Fam162a, Protein FAM162A, Rattus norvegicus

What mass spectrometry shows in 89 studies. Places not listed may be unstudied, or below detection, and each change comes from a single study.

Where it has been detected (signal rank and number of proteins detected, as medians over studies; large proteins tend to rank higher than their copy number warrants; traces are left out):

- atrial cardiomyocytes; #310 of 4400 (1 study)
- cultured neuronal cells; #380 of 6300 (1 study)
- right ventricle; #320 of 3200 (2 studies, 220 to 420)
- heart; #280 of 2100 (14 studies, middle half 230 to 420)
- left ventricle; #460 of 5400 (1 study)
- heart left ventricle; #430 of 3300 (5 studies, 170 to 1800)
- heart ventricle; #400 of 2100 (1 study)
- kidney tubules; #900 of 5900 (1 study)
- R28 cells; #770 of 4200 (1 study)
- lung; #1100 of 6400 (2 studies, 990 to 1100)
- cerebellar white matter; #920 of 4900 (1 study)
- cardiomyocyte-neuron co-culture; #680 of 2500 (1 study)
- muscle; #520 of 1400 (1 study)
- skeletal muscle; #560 of 1700 (1 study)
- spinal cord; #1000 of 5500 (4 studies, 670 to 2400)
- right atrium; #1100 of 5700 (1 study)
- cerebellum molecular layer; #1100 of 5100 (1 study)
- primary hepatocytes; #730 of 2200 (1 study)
- INS-1E cells; #1600 of 10000 (1 study)
- left atrium; #1200 of 5600 (1 study)
- glomerulus; #1300 of 6200 (1 study)
- cardiomyocytes; #1000 of 3500 (4 studies, 390 to 3800)
- brain; #980 of 3100 (8 studies, middle half 780 to 1200)
- neocortex; #1100 of 3300 (1 study)
- C6 cells; #610 of 1100 (2 studies, 360 to 870)
- liver; #1100 of 3300 (13 studies, middle half 820 to 1400)
- NR8383 macrophages; #730 of 1300 (1 study)
- hippocampus; #1500 of 5200 (6 studies, 670 to 3000)
- PC12 cells; #1200 of 3600 (1 study)
- NR8383 cells; #1400 of 3700 (2 studies, 840 to 1900)
- INS-1 832/13 cells; #1300 of 3200 (1 study)
- spinal dorsal horn; #970 of 1700 (1 study)
- kidney; #1300 of 2900 (5 studies, 800 to 3100)
- cerebral cortex; #1600 of 3900 (1 study)
- testis; #1400 of 2900 (3 studies, 1200 to 1600)
- lateral septum; #1700 of 3800 (1 study)
- frontal cortex; #2200 of 5800 (2 studies, 790 to 3600)
- colon; #1200 of 1800 (1 study)
- neurointermediate lobe of pituitary; #2600 of 7400 (2 studies, 2100 to 3000)
- medial prefrontal cortex; #2200 of 4500 (1 study)
- spleen; #1700 of 2600 (1 study)
- bone marrow mesenchymal stromal cells; #2900 of 7300 (1 study)
- prostate; #2300 of 3900 (1 study)
- trigeminal ganglion; #2600 of 4800 (1 study)
- submandibular gland; #2600 of 4700 (1 study)
- astrocytes; #2400 of 3700 (1 study)
- medial amygdala; #2800 of 4500 (1 study)
- cortical neurons; #3100 of 4700 (1 study)
- INS-1 cells; #3200 of 5000 (1 study)
- heart primordium; #4300 of 7200 (1 study)
- primitive heart tube; #4400 of 7100 (1 study)

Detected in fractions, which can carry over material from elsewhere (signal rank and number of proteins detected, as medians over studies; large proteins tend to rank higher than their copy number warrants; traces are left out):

- heart, mitochondria; #190 of 790 (1 study)
- right ventricle, mitochondria; #470 of 2500 (1 study)
- L6 myoblasts, membranes; #870 of 6200 (1 study)
- INS-1E cells, membranes; #1100 of 9300 (1 study)
- INS-1E cells, nucleus; #2600 of 9300 (1 study)

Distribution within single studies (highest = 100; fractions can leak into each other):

- right ventricle 100, left ventricle 93, right atrium 22, left atrium 22
- heart 100, skeletal muscle 20, liver 19, brain 15, down to spleen 2
- fractions of INS-1E cells: membranes 100, whole 71, nucleus 36

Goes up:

- angiotumoroids of primary rat breast tumor cells co-cultured with adipose-derived microvascular fragments in low-attachment culture vs spheroids of rat adipose-derived microvascular fragments grown in low-attachment culture | angiotumoroid (tumor cells plus microvascular fragments) vs microvascular fragment spheroid | 1.6x (n=4)
- membrane-enriched fraction of rat L6 myoblast cell line differentiated into myotubes | 7-day myotubes vs undifferentiated myoblasts | 1.4x (n=3)
- rat primary oligodendrocyte precursor cells differentiated into oligodendrocytes in culture for 72 h after siRNA electroporation | Fbxw7 siRNA knockdown vs non-targeting control siRNA | 1.5x (n=5)

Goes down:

- neonatal rat ventricular myocytes in culture | Tbx18 transduction vs GFP transduction | 1.8x (n=5)

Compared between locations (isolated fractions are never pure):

- Rattus norvegicus | C6 glioma cells vs astrocytes | quantified only in C6 glioma (n=11)
- Rattus norvegicus | cardiac fibroblasts vs cardiomyocytes | 3.2x lower (n=3)
- Rattus norvegicus INS-1E cells | nucleus vs total lysate | 2x lower (n=3)
- heart tissue of rats | left atrium vs left ventricle | 4.2x lower (n=3)
- heart tissue of rats | right atrium vs right ventricle | 4.5x lower (n=3)
- Rattus norvegicus | skeletal muscle vs heart | 4.1x lower (n=8, technical repeats)
- Rattus norvegicus | testis vs liver, both fresh frozen | 1.9x lower (n=4)